Title: C1R (complement subcomponent C1r) in Equus caballus

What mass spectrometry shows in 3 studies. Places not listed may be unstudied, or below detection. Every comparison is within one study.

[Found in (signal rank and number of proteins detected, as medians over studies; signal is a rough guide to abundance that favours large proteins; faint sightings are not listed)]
- synovial fluid  rank 72 of 670 (1 study)
- superficial digital flexor tendon  rank 2200 of 4600 (1 study)
- deep digital flexor tendon  rank 2100 of 3900 (1 study)
- common digital extensor tendon  rank 2200 of 3800 (1 study)

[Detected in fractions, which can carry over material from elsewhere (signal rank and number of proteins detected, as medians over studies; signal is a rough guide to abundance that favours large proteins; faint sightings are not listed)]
- blood plasma, depleted of abundant proteins  rank 84 of 930 (1 study)